At5g03795 (Probable glycosyltransferase At5g03795), Arabidopsis thaliana [Q9FFN2]

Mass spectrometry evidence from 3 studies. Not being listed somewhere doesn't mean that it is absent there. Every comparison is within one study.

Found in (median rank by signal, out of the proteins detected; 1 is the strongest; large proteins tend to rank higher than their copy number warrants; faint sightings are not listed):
seed	no. 3700 of 7800 (1 study)

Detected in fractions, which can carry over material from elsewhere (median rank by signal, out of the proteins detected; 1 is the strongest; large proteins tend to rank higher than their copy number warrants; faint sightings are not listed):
seed, monosomes	no. 1700 of 6300 (1 study)

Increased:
Cvi-0 vs Col-0, imbibed seeds, polysomal fraction, in seeds of Arabidopsis thaliana accession Cvi-0 vs seeds of Arabidopsis thaliana accession Col-0: 2.8x (n=3)

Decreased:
imbibed (48 h) vs after-ripened seeds, monosomal fraction, in seeds of Arabidopsis thaliana accession Cvi-0: 2.5x (n=3)
nitrogen starvation vs control with nitrogen, in atg8 nine-gene mutant, in Arabidopsis thaliana plants: 2.9x (n=4)